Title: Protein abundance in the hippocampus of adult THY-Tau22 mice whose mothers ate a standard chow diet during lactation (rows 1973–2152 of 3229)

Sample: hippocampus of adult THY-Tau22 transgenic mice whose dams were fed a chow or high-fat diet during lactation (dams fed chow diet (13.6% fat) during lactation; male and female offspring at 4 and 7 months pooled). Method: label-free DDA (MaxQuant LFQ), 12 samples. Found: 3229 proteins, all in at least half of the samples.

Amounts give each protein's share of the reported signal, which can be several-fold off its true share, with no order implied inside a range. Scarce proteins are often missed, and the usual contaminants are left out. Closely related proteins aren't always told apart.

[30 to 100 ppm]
Abhd11 (sn-1-specific diacylglycerol lipase ABHD11); Acap2 (Arf-GAP with coiled-coil, ANK repeat and PH domain-containing protein 2); Agpat3 (1-acyl-sn-glycerol-3-phosphate acyltransferase gamma); Ajm1 (Apical junction component 1 homolog); Aldh4a1 (Delta-1-pyrroline-5-carboxylate dehydrogenase, mitochondrial); Ankfy1 (Rabankyrin-5); Anp32e (Acidic leucine-rich nuclear phosphoprotein 32 family member E); Ap1s1 (AP-1 complex subunit sigma-1A); Apex1 (DNA repair nuclease/redox regulator APEX1); Api5 (Apoptosis inhibitor 5); Arfgef2 (Brefeldin A-inhibited guanine nucleotide-exchange protein 2); Arfip2 (Arfaptin-2); Arhgap35 (Rho GTPase-activating protein 35); Arhgap39 (Rho GTPase-activating protein 39); Arhgef9 (Rho guanine nucleotide exchange factor 9); Armc10 (Armadillo repeat-containing protein 10); Armc6 (Armadillo repeat-containing protein 6); Asah1 (Acid ceramidase).
Asap1 (Arf-GAP with SH3 domain, ANK repeat and PH domain-containing protein 1); Ate1 (Arginyl-tRNA--protein transferase 1); Atg3 (Ubiquitin-like-conjugating enzyme ATG3); Bcas3 (BCAS3 microtubule associated cell migration factor); Bcr (Breakpoint cluster region protein); Brsk1 (Serine/threonine-protein kinase BRSK1); Btf3l4 (Transcription factor BTF3 homolog 4); Ca1 (Carbonic anhydrase 1); Cacna1a (Voltage-dependent P/Q-type calcium channel subunit alpha-1A); Cacnb4 (Voltage-dependent L-type calcium channel subunit beta-4); Cavin1 (Caveolae-associated protein 1); Cbx5 (Chromobox protein homolog 5); Ccdc177 (Coiled-coil domain-containing protein 177); Chm (Rab proteins geranylgeranyltransferase component A 1); Chmp6 (Charged multivesicular body protein 6); Ciapin1 (Anamorsin); Ckap4 (Cytoskeleton-associated protein 4); Clasp1 (CLIP-associating protein 1).
Clip1 (CAP-Gly domain-containing linker protein 1); Clstn1 (Calsyntenin-1); Cmpk2 (UMP-CMP kinase 2, mitochondrial); Cnn3 (Calponin-3); Cnr1 (Cannabinoid receptor 1); Coasy (Bifunctional coenzyme A synthase); Col4a1 (Collagen alpha-1(IV) chain); Comt (Catechol O-methyltransferase); Coq3 (Ubiquinone biosynthesis O-methyltransferase, mitochondrial); Cpsf6 (Cleavage and polyadenylation specificity factor subunit 6); Cpt1a (Carnitine O-palmitoyltransferase 1, liver isoform); Ctnnd1 (Catenin delta-1); Cul4a (Cullin-4A); Cyp46a1 (Cholesterol 24-hydroxylase); Daam2 (Disheveled-associated activator of morphogenesis 2); Daglb (Diacylglycerol lipase-beta); Dbt (Lipoamide acyltransferase component of branched-chain alpha-keto acid dehydrogenase complex, mitochondrial); Dctn5 (Dynactin subunit 5).
Dgkh (Diacylglycerol kinase eta); Dgki (Diacylglycerol kinase iota); Dgkz (Diacylglycerol kinase zeta); Dhrs1 (Dehydrogenase/reductase SDR family member 1); Dlgap3 (Disks large-associated protein 3); Dlgap4 (Disks large-associated protein 4); Dnajb4 (DnaJ homolog subfamily B member 4); Echdc1 (Ethylmalonyl-CoA decarboxylase); Eif2s2 (Eukaryotic translation initiation factor 2 subunit 2); Eif3h (Eukaryotic translation initiation factor 3 subunit H); Eif3l (Eukaryotic translation initiation factor 3 subunit L); Eif4a3 (Eukaryotic initiation factor 4A-III); Eml2 (Echinoderm microtubule-associated protein-like 2); Ergic1 (Endoplasmic reticulum-Golgi intermediate compartment protein 1); Etf1 (Eukaryotic peptide chain release factor subunit 1); Exoc1 (Exocyst complex component 1); Exoc2 (Exocyst complex component 2); Exoc4 (Exocyst complex component 4).
Fam98b (Protein FAM98B); Fbxo41 (F-box only protein 41); Fn3k (Fructosamine-3-kinase); Gak (Cyclin-G-associated kinase); Gart (Trifunctional purine biosynthetic protein adenosine-3); Gclm (Glutamate--cysteine ligase regulatory subunit); Gdpd1 (Lysophospholipase D GDPD1); Ggps1 (Geranylgeranyl pyrophosphate synthase); Gipc1 (PDZ domain-containing protein GIPC1); Glrx5 (Glutaredoxin-related protein 5, mitochondrial); Gng10 (Guanine nucleotide-binding protein G(I)/G(S)/G(O) subunit gamma-10); Grm7 (Metabotropic glutamate receptor 7); Gtf2i (General transcription factor II-I); Hcn1 (Potassium/sodium hyperpolarization-activated cyclic nucleotide-gated channel 1); Hid1 (Protein HID1); Hnrnph3 (Heterogeneous nuclear ribonucleoprotein H3); Hsdl1 (Inactive hydroxysteroid dehydrogenase-like protein 1); Huwe1 (E3 ubiquitin-protein ligase HUWE1).
Iars1 (Isoleucine--tRNA ligase, cytoplasmic); Ide (Insulin-degrading enzyme); Kctd4 (BTB/POZ domain-containing protein KCTD4); Kifbp (KIF-binding protein); Kpna6 (Importin subunit alpha-7); Ksr1 (Kinase suppressor of Ras 1); L2hgdh (L-2-hydroxyglutarate dehydrogenase, mitochondrial); Lrrc4b (Leucine-rich repeat-containing protein 4B); Lsm3 (U6 snRNA-associated Sm-like protein LSm3); Macrod2 (ADP-ribose glycohydrolase MACROD2); Magohb/Magoh (Protein mago nashi homolog 2); Map1s (Microtubule-associated protein 1S); Mat2b (Methionine adenosyltransferase 2 subunit beta); Mmgt1 (ER membrane protein complex subunit 5); Mpp1 (55 kDa erythrocyte membrane protein); Mtap (S-methyl-5'-thioadenosine phosphorylase); Mtor (Serine/threonine-protein kinase mTOR); Nagk (N-acetyl-D-glucosamine kinase).
Ndufaf2 (NADH dehydrogenase [ubiquinone] 1 alpha subcomplex assembly factor 2); Ndufaf4 (NADH dehydrogenase [ubiquinone] 1 alpha subcomplex assembly factor 4); Nectin1 (Nectin-1); Nedd4 (E3 ubiquitin-protein ligase NEDD4); Nf1 (Neurofibromin); Nisch (Nischarin); Nlgn1 (Neuroligin-1); Nmral1 (NmrA-like family domain-containing protein 1); Nop58 (Nucleolar protein 58); Npc2 (NPC intracellular cholesterol transporter 2); Nrxn2 (Neurexin-2); Nt5c2 (Cytosolic purine 5'-nucleotidase); Ntrk3 (NT-3 growth factor receptor); Nucb1 (Nucleobindin-1); Nup133 (Nuclear pore complex protein Nup133); Nwd2 (NACHT and WD repeat domain-containing protein 2); Padi2 (Protein-arginine deiminase type-2); Pde6d (Retinal rod rhodopsin-sensitive cGMP 3',5'-cyclic phosphodiesterase subunit delta).
Pfas (Phosphoribosylformylglycinamidine synthase); Pgbd5 (PiggyBac transposable element-derived protein 5); Pitpnc1 (Cytoplasmic phosphatidylinositol transfer protein 1); Plaa (Phospholipase A-2-activating protein); Pmm1 (Phosphomannomutase 1); Ppp1r21 (Protein phosphatase 1 regulatory subunit 21); Ppp6r2 (Serine/threonine-protein phosphatase 6 regulatory subunit 2); Prmt5 (Protein arginine N-methyltransferase 5); Ptpn9 (Tyrosine-protein phosphatase non-receptor type 9); Q91V76 (Ester hydrolase C11orf54 homolog); Qki (KH domain-containing RNA-binding protein QKI); R3hdm1 (R3hdm1 protein); Rab3gap2 (Rab3 GTPase-activating protein non-catalytic subunit); Rabep1 (Rab GTPase-binding effector protein 1); Rbm39 (RNA-binding protein 39); Rbx1 (E3 ubiquitin-protein ligase RBX1); Rgs17 (Regulator of G-protein signaling 17); Rimoc1 (RAB7A-interacting MON1-CCZ1 complex subunit 1).
Rmdn3 (Regulator of microtubule dynamics protein 3); Ruvbl1 (RuvB-like 1); Ruvbl2 (RuvB-like 2); Sar1a (Small COPII coat GTPase SAR1A); Scrg1 (Scrapie-responsive protein 1); Sf3b2 (Splicing factor 3B subunit 2); Sh3gl3 (Endophilin-A3); Shroom2 (Protein Shroom2); Slc27a1 (Long-chain fatty acid transport protein 1); Slc27a4 (Long-chain fatty acid transport protein 4); Slc4a1 (Band 3 anion transport protein); Smarcd1 (SWI/SNF-related matrix-associated actin-dependent regulator of chromatin subfamily D member 1); Sorbs1 (Sorbin and SH3 domain-containing protein 1); Srrm2 (Serine/arginine repetitive matrix protein 2); Stk39 (STE20/SPS1-related proline-alanine-rich protein kinase); Stub1 (E3 ubiquitin-protein ligase CHIP); Tagln (Transgelin); Tcea1 (Transcription elongation factor A protein 1).
Thrap3 (Thyroid hormone receptor-associated protein 3); Timm44 (Mitochondrial import inner membrane translocase subunit TIM44); Tmed9 (Transmembrane emp24 domain-containing protein 9); Tmem132b (Transmembrane protein 132B); Tnks1bp1 (182 kDa tankyrase-1-binding protein); Tnpo3 (Transportin-3); Tomm34 (Mitochondrial import receptor subunit TOM34); Trappc9 (Trafficking protein particle complex subunit 9); U2af1/U2af1l4 (Splicing factor U2AF 35 kDa subunit); Ubr4 (E3 ubiquitin-protein ligase UBR4); Usp22 (Ubiquitin carboxyl-terminal hydrolase 22); Usp46 (Ubiquitin carboxyl-terminal hydrolase 46); Vcpip1 (Deubiquitinating protein VCPIP1); Vps28 (Vacuolar protein sorting-associated protein 28 homolog); Vps45 (Vacuolar protein sorting-associated protein 45); Vps4a (Vacuolar protein sorting-associated protein 4A); Vps51 (Vacuolar protein sorting-associated protein 51 homolog); Wdr54 (WD repeat-containing protein 54).